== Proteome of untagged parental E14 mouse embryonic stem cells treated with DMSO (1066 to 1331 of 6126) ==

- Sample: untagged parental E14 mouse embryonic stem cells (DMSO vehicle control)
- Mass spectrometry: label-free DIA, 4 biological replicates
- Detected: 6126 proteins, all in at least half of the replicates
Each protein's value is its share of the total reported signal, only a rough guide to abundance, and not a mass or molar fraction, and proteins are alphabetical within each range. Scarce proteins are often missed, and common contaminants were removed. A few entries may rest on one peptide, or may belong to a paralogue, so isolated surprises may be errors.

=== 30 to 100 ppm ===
- Aacs (Acetoacetyl-CoA synthetase)
- Acat2 (Acetyl-CoA acetyltransferase, cytosolic)
- Acin1 (Apoptotic chromatin condensation inducer in the nucleus)
- Adam32 (Disintegrin and metalloproteinase domain-containing protein 32)
- Adnp (Activity-dependent neuroprotector homeobox protein)
- Ado (2-aminoethanethiol dioxygenase)
- Agps (Alkyldihydroxyacetonephosphate synthase, peroxisomal)
- Ahctf1 (Protein ELYS)
- Akap1 (A-kinase anchor protein 1, mitochondrial)
- Akap8 (A-kinase anchor protein 8)
- Alkbh5 (RNA demethylase ALKBH5)
- Anxa6 (Annexin A6)
- Ap1b1/Ap2b1 (AP-1 complex subunit beta-1)
- Apip (Methylthioribulose-1-phosphate dehydratase)
- Arhgef2 (Rho guanine nucleotide exchange factor 2)
- Arid1a (AT-rich interactive domain-containing protein 1A)
- Arl3 (ADP-ribosylation factor-like protein 3)
- Atp6v1d (V-type proton ATPase subunit D)
- Atp6v1e1 (V-type proton ATPase subunit E 1)
- Atxn2/Atxn2l (Ataxin-2)
- Bag3 (BAG family molecular chaperone regulator 3)
- Bdh1 (D-beta-hydroxybutyrate dehydrogenase, mitochondrial)
- Bid (BH3-interacting domain death agonist)
- Birc6 (Dual E2 ubiquitin-conjugating enzyme/E3 ubiquitin-protein ligase BIRC6)
- Bpnt1 (3'(2'),5'-bisphosphate nucleotidase 1)
- Brd2 (Bromodomain-containing protein 2)
- Brd3/Brd4 (Bromodomain-containing protein 3)
- Brd4 (Bromodomain-containing protein 4)
- Bysl (Bystin)
- Capn1 (Calpain-1 catalytic subunit)
- Cbr1 (Carbonyl reductase [NADPH] 1)
- Cbr3 (Carbonyl reductase [NADPH] 3)
- Ccdc22 (Coiled-coil domain-containing protein 22)
- Cd2bp2 (CD2 antigen cytoplasmic tail-binding protein 2)
- Cdc73 (Parafibromin)
- Cdk11b (Cyclin-dependent kinase 11B)
- Cggbp1 (CGG triplet repeat-binding protein 1)
- Cherp (Calcium homeostasis endoplasmic reticulum protein)
- Chmp3 (Charged multivesicular body protein 3)
- Ckap4 (Cytoskeleton-associated protein 4)
- Cnot1 (CCR4-NOT transcription complex subunit 1)
- Cnot3 (CCR4-NOT transcription complex subunit 3)
- Colgalt1 (Procollagen galactosyltransferase 1)
- Cops3 (COP9 signalosome complex subunit 3)
- Coro1b (Coronin-1B)
- Cox17 (Cytochrome c oxidase copper chaperone)
- Cpne3 (Copine-3)
- Cpsf7 (Cleavage and polyadenylation specificity factor subunit 7)
- Cryz (Quinone oxidoreductase)
- Csnk2b (Casein kinase II subunit beta)
- Csrp1 (Cysteine and glycine-rich protein 1)
- Cul4b (Cullin-4B)
- Cwc15 (Spliceosome-associated protein CWC15 homolog)
- Cyrib (CYFIP-related Rac1 interactor B)
- Dbnl (Drebrin-like protein)
- Dcaf13 (DDB1- and CUL4-associated factor 13)
- Ddi2 (Protein DDI1 homolog 2)
- Ddx46 (Probable ATP-dependent RNA helicase DDX46)
- Ddx47 (Probable ATP-dependent RNA helicase DDX47)
- Ddx56 (Probable ATP-dependent RNA helicase DDX56)
- Dmtn (Dematin)
- Dnajb1 (DnaJ homolog subfamily B member 1)
- Dnajc2 (DnaJ homolog subfamily C member 2)
- Dpp3 (Dipeptidyl peptidase 3)
- Dppa4 (Developmental pluripotency-associated protein 4)
- Dync1i2 (Cytoplasmic dynein 1 intermediate chain 2)
- Dynll1/Dynll2 (Dynein light chain 1, cytoplasmic)
- Ebna1bp2 (Probable rRNA-processing protein EBP2)
- Edc4 (Enhancer of mRNA-decapping protein 4)
- Eif1 (Eukaryotic translation initiation factor 1)
- Eif4ebp1 (Eukaryotic translation initiation factor 4E-binding protein 1)
- Eloc (Elongin-C)
- Elp1 (Elongator complex protein 1)
- Elp3 (Elongator complex protein 3)
- Eml6 (Echinoderm microtubule-associated protein-like 6)
- Enah (Protein enabled homolog)
- Erh (Enhancer of rudimentary homolog)
- Erlin2/Erlin1 (Erlin-2)
- Erp29 (Endoplasmic reticulum resident protein 29)
- Evi5 (Ecotropic viral integration site 5 protein)
- Ewsr1 (RNA-binding protein EWS)
- Exosc5 (Exosome complex component RRP46)
- Ezh2 (Histone-lysine N-methyltransferase EZH2)
- Fam136a (Protein FAM136A)
- Fam50a (Protein FAM50A)
- Fh (Fumarate hydratase, mitochondrial)
- Fkbp2 (Peptidyl-prolyl cis-trans isomerase FKBP2)
- Fnta (Protein farnesyltransferase/geranylgeranyltransferase type-1 subunit alpha)
- Gnb2 (Guanine nucleotide-binding protein G(I)/G(S)/G(T) subunit beta-2)
- Gnl2 (Nucleolar GTP-binding protein 2)
- Gspt1 (Eukaryotic peptide chain release factor GTP-binding subunit ERF3A)
- Gss (Glutathione synthetase)
- H2bc3 (Histone H2B type 1-B)
- Hdgfl2 (Hepatoma-derived growth factor-related protein 2)
- Hdlbp (Vigilin)
- Hnrnpul2 (Heterogeneous nuclear ribonucleoprotein U-like protein 2)
- Hsbp1 (Heat shock factor-binding protein 1)
- Hsd17b4 (Peroxisomal multifunctional enzyme type 2)
- Hspb8 (Heat shock protein beta-8)
- Ide (Insulin-degrading enzyme)
- Impa1 (Inositol monophosphatase 1)
- Ipo7 (Importin-7)
- Iqgap1 (Ras GTPase-activating-like protein IQGAP1)
- Itpk1 (Inositol-tetrakisphosphate 1-kinase)
- Jpt1 (Jupiter microtubule associated homolog 1)
- Kif2a/Kif2c (Kinesin-like protein KIF2A)
- Kif5b (Kinesin-1 heavy chain)
- Ktn1 (Kinectin)
- Lamb2 (Laminin subunit beta-2)
- Larp1 (La-related protein 1)
- Lonp1 (Lon protease homolog, mitochondrial)
- Lrpprc (Leucine-rich PPR motif-containing protein, mitochondrial)
- Lrrc47 (Leucine-rich repeat-containing protein 47)
- Luc7l (Putative RNA-binding protein Luc7-like 1)
- M6pr (Cation-dependent mannose-6-phosphate receptor)
- Magoh/Magohb (Protein mago nashi homolog)
- Mccc1 (Methylcrotonoyl-CoA carboxylase subunit alpha, mitochondrial)
- Mdp1 (Magnesium-dependent phosphatase 1)
- Mix23 (Protein MIX23)
- Mki67 (Proliferation marker protein Ki-67)
- Mlec (Malectin)
- Mnat1 (CDK-activating kinase assembly factor MAT1)
- Morc3 (MORC family CW-type zinc finger protein 3)
- Morf4l1 (Mortality factor 4-like protein 1)
- Mrpl13 (Large ribosomal subunit protein uL13m)
- Mrpl9 (Large ribosomal subunit protein bL9m)
- Mrps22 (Small ribosomal subunit protein mS22)
- Mrps28 (Small ribosomal subunit protein bS1m)
- Mrto4 (mRNA turnover protein 4 homolog)
- Mta1/Mta3/Mta2 (Metastasis-associated protein MTA1)
- Mtarc2 (Mitochondrial amidoxime reducing component 2)
- Myh9 (Myosin-9)
- Myl12b (Myosin regulatory light chain 12B)
- Naa10 (N-alpha-acetyltransferase 10)
- Naa15 (N-alpha-acetyltransferase 15, NatA auxiliary subunit)
- Nampt (Nicotinamide phosphoribosyltransferase)
- Nat10 (RNA cytidine acetyltransferase)
- Ndufa2 (NADH dehydrogenase [ubiquinone] 1 alpha subcomplex subunit 2)
- Ndufa4 (Cytochrome c oxidase subunit NDUFA4)
- Ndufv1 (NADH dehydrogenase [ubiquinone] flavoprotein 1, mitochondrial)
- Nif3l1 (NIF3-like protein 1)
- Nipsnap1 (Protein NipSnap homolog 1)
- Nipsnap2 (Protein NipSnap homolog 2)
- Nosip (Nitric oxide synthase-interacting protein)
- Nras/Kras/Hras (GTPase NRas)
- Nup107 (Nuclear pore complex protein Nup107)
- Nup155 (Nuclear pore complex protein Nup155)
- Nup50 (Nuclear pore complex protein Nup50)
- Nvl (Nuclear valosin-containing protein-like)
- Ogdh (2-oxoglutarate dehydrogenase complex component E1)
- Oxsr1 (Serine/threonine-protein kinase OSR1)
- P4ha1 (Prolyl 4-hydroxylase subunit alpha-1)
- Pafah1b1 (Platelet-activating factor acetylhydrolase IB subunit beta)
- Pafah1b3 (Platelet-activating factor acetylhydrolase IB subunit alpha1)
- Paip2b/Paip2 (Polyadenylate-binding protein-interacting protein 2B)
- Pck2 (Phosphoenolpyruvate carboxykinase [GTP], mitochondrial)
- Pdlim5 (PDZ and LIM domain protein 5)
- Pelp1 (Proline-, glutamic acid- and leucine-rich protein 1)
- Pgp (Glycerol-3-phosphate phosphatase)
- Pgrmc1 (Membrane-associated progesterone receptor component 1)
- Pin4 (Peptidyl-prolyl cis-trans isomerase NIMA-interacting 4)
- Pml (Protein PML)
- Pnn (Pinin)
- Pogz (Pogo transposable element with ZNF domain)
- Polb (DNA polymerase beta)
- Poldip3 (Polymerase delta-interacting protein 3)
- Polr2a (DNA-directed RNA polymerase II subunit RPB1)
- Polr2c (DNA-directed RNA polymerase II subunit RPB3)
- Polr2d (DNA-directed RNA polymerase II subunit RPB4)
- Polr2l (DNA-directed RNA polymerases I, II, and III subunit RPABC5)
- Ppih (Peptidyl-prolyl cis-trans isomerase H)
- Ppm1b (Protein phosphatase 1B)
- Ppp1cb (Serine/threonine-protein phosphatase PP1-beta catalytic subunit)
- Ppp1r12a (Protein phosphatase 1 regulatory subunit 12A)
- Ppp2ca (Serine/threonine-protein phosphatase 2A catalytic subunit alpha isoform)
- Ppp6r3 (Serine/threonine-protein phosphatase 6 regulatory subunit 3)
- Prpf31 (U4/U6 small nuclear ribonucleoprotein Prp31)
- Prpf40a (Pre-mRNA-processing factor 40 homolog A)
- Prps1 (Ribose-phosphate pyrophosphokinase 1)
- Prps2/Prps1 (Ribose-phosphate pyrophosphokinase 2)
- Prpsap2/Prpsap1 (Phosphoribosyl pyrophosphate synthase-associated protein 2)
- Psap (Prosaposin)
- Psmb7 (Proteasome subunit beta type-7)
- Psmd1 (26S proteasome non-ATPase regulatory subunit 1)
- Psmd9 (26S proteasome non-ATPase regulatory subunit 9)
- Ptbp3 (Polypyrimidine tract-binding protein 3)
- Ptgr1 (Prostaglandin reductase 1)
- Ptk7 (Inactive tyrosine-protein kinase 7)
- Pygb (Glycogen phosphorylase, brain form)
- Qdpr (Dihydropteridine reductase)
- Rab11fip1 (Rab11 family-interacting protein 1)
- Racgap1 (Rac GTPase-activating protein 1)
- Ranbp3 (Ran-binding protein 3)
- Rangap1 (Ran GTPase-activating protein 1)
- Rbm17 (Splicing factor 45)
- Rbm27 (RNA-binding protein 27)
- Rbm28 (RNA-binding protein 28)
- Recql5 (ATP-dependent DNA helicase Q5)
- Rida (2-iminobutanoate/2-iminopropanoate deaminase)
- Rilp (Rab-interacting lysosomal protein)
- Rnaseh2b (Ribonuclease H2 subunit B)
- Rpf2 (Ribosome production factor 2 homolog)
- Rpl7l1 (Large ribosomal subunit protein uL30-like 1)
- Rrm2 (Ribonucleoside-diphosphate reductase subunit M2)
- Rrp12 (RRP12-like protein)
- Rrp15 (RRP15-like protein)
- Sap30 (Histone deacetylase complex subunit SAP30)
- Sde2 (Splicing regulator SDE2)
- Septin1 (Septin-1)
- Serpinh1 (Serpin H1)
- Sf3a2 (Splicing factor 3A subunit 2)
- Sgpl1 (Sphingosine-1-phosphate lyase 1)
- Slbp (Histone RNA hairpin-binding protein)
- Slirp (SRA stem-loop-interacting RNA-binding protein, mitochondrial)
- Smarce1 (SWI/SNF-related matrix-associated actin-dependent regulator of chromatin subfamily E member 1)
- Smc3 (Structural maintenance of chromosomes protein 3)
- Smc4 (Structural maintenance of chromosomes protein 4)
- Smyd3 (Histone-lysine N-methyltransferase SMYD3)
- Snx12 (Sorting nexin-12)
- Sod2 (Superoxide dismutase [Mn], mitochondrial)
- Spag7 (Sperm-associated antigen 7)
- Srsf4 (Serine/arginine-rich splicing factor 4)
- Ssrp1 (FACT complex subunit SSRP1)
- Supt16h (FACT complex subunit SPT16)
- Supt5h (Transcription elongation factor SPT5)
- Tanc1 (Protein TANC1)
- Tbcb (Tubulin-folding cofactor B)
- Tbx3 (T-box transcription factor TBX3)
- Tfam (Transcription factor A, mitochondrial)
- Timm50 (Mitochondrial import inner membrane translocase subunit TIM50)
- Tjp2 (Tight junction protein 2)
- Tle3 (Transducin-like enhancer protein 3)
- Tnpo1 (Transportin-1)
- Top1 (DNA topoisomerase 1)
- Tpd52l2 (Tumor protein D54)
- Tra2a (Transformer-2 protein homolog alpha)
- Trim25 (E3 ubiquitin/ISG15 ligase TRIM25)
- Trmt1 (tRNA (guanine(26)-N(2))-dimethyltransferase)
- Tsfm (Elongation factor Ts, mitochondrial)
- Ttc1 (Tetratricopeptide repeat protein 1)
- Twf2 (Twinfilin-2)
- Txnrd1 (Thioredoxin reductase 1, cytoplasmic)
- Ubap2l (Ubiquitin-associated protein 2-like)
- Ube2k (Ubiquitin-conjugating enzyme E2 K)
- Ubl4a (Ubiquitin-like protein 4A)
- Uchl5 (Ubiquitin carboxyl-terminal hydrolase isozyme L5)
- Uqcrq (Cytochrome b-c1 complex subunit 8)
- Uso1 (General vesicular transport factor p115)
- Usp14 (Ubiquitin carboxyl-terminal hydrolase 14)
- Usp4 (Ubiquitin carboxyl-terminal hydrolase 4)
- Usp7 (Ubiquitin carboxyl-terminal hydrolase 7)
- Utp18 (U3 small nucleolar RNA-associated protein 18 homolog)
- Utp6 (U3 small nucleolar RNA-associated protein 6 homolog)
- Vasp (Vasodilator-stimulated phosphoprotein)
- Vps4b (Vacuolar protein sorting-associated protein 4B)
- Vta1 (Vacuolar protein sorting-associated protein VTA1 homolog)
- Wdr1 (WD repeat-containing protein 1)
- Wdr12 (Ribosome biogenesis protein WDR12)
- Wdr46 (WD repeat-containing protein 46)
- Wdr5 (WD repeat-containing protein 5)
- Wdr74 (WD repeat-containing protein 74)
- Ythdf1/Ythdf3/Ythdf2 (YTH domain-containing family protein 1)
- Zc3h15 (Zinc finger CCCH domain-containing protein 15)
- Zdbf2 (DBF4-type zinc finger-containing protein 2 homolog)
- Zmat2 (Zinc finger matrin-type protein 2)
- Zpr1 (Zinc finger protein ZPR1)